**Saccharomyces cerevisiae YEH2 – Sterol esterase 2**

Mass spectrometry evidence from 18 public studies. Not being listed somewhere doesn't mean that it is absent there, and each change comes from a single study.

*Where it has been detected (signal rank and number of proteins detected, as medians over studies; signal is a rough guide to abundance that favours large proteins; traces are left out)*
- cultured cells | rank 2300 of 3800 (10 studies, middle half 1900 to 2600)

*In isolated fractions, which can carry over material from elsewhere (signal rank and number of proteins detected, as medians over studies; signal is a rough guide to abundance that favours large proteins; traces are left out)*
- cultured cells, carbonate-washed membranes | rank 550 of 2900 (1 study)
- cultured cells, ER membranes, Rtn1 immunoisolation | rank 530 of 2300 (1 study)
- cultured cells, ER membranes, Elo3 immunoisolation | rank 580 of 2100 (1 study)
- cultured cells, vacuolar membrane | rank 720 of 2600 (1 study)

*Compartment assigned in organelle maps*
- plasma membrane | yeast cells

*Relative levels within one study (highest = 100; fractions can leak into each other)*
- fractions of cultured cells: carbonate-washed membranes 100, ER membranes, Rtn1 immunoisolation 85, crude membranes 46, whole 18

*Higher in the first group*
- 2 h recovery vs YPE growth, wild type [Saccharomyces cerevisiae cells]: 1.8× (n=3)

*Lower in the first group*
- ethanol vs glucose as carbon source, wild type [Saccharomyces cerevisiae cells]: quantified only in WT glucose (n=4)
- oleate vs glucose as carbon source [whole cells of Saccharomyces cerevisiae strain BY4741]: 1.9× (n=4)

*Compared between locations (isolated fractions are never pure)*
- Elo3-isolated ER membranes vs whole cell lysate [Saccharomyces cerevisiae cells expressing Elo3 bait grown in SCD complete medium]: 9.4× higher (n=3)
- Rtn1-isolated ER membranes vs whole cell lysate [Saccharomyces cerevisiae cells expressing Rtn1 bait grown in SCD complete medium]: 10× higher (n=3)

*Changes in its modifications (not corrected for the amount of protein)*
- S107 phosphorylation (Q07950): nitrogen starvation vs exponential growth, wild type [Saccharomyces cerevisiae wild-type cells grown in synthetic dextrose complete medium]: 2.2× lower (n=6)
- S109 phosphorylation (Q07950): nitrogen starvation vs exponential growth, wild type [Saccharomyces cerevisiae wild-type cells grown in synthetic dextrose complete medium]: 1.7× higher (n=6)
- S73 phosphorylation (Q07950): rapamycin for 1 h vs untreated, in npr1 deletion cells [Saccharomyces cerevisiae cells grown in synthetic dextrose complete medium]: 2.2× lower (n=3)
- S73 phosphorylation (Q07950): starvation vs exponential growth [Saccharomyces cerevisiae BY4741 cells]: 20× lower (n=2)
- S73 and/or S76 phosphorylation (Q07950): heat shock vs exponential growth, both untreated [Saccharomyces cerevisiae cells grown in SD medium]: 2× higher (n=3)
- S76 phosphorylation (Q07950): starvation vs exponential growth [Saccharomyces cerevisiae BY4741 cells]: 38× lower (n=2)